# Arabidopsis thaliana 2,3-bisphosphoglycerate-independent phosphoglycerate mutase (At3g53470)

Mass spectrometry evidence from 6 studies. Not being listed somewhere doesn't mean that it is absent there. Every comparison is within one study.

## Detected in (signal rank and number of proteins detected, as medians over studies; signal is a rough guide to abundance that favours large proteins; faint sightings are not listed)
  whole plant — rank 2300 of 4600 (3 studies, 1800 to 4600)
  seedling — rank 3000 of 4300 (1 study)

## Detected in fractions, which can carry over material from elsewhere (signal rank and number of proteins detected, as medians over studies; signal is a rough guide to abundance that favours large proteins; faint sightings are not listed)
  shoot, thylakoids — rank 270 of 2600 (1 study)

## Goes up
  whole seedlings of Arabidopsis thaliana Col-0 grown 3 days in the dark | 24 h white light vs 0 h (etiolated) | 5.8-fold (n=3)
  whole seedlings of Arabidopsis thaliana Col-0 grown 3 days in the dark | 48 h white light vs 0 h (etiolated) | 16-fold (n=3)
  whole seedlings of Arabidopsis thaliana Col-0 grown 3 days in the dark | 72 h white light vs 0 h (etiolated) | 14-fold (n=3)
  whole seedlings of Arabidopsis thaliana Col-0 grown 3 days in the dark | 96 h white light vs 0 h (etiolated) | 22-fold (n=3)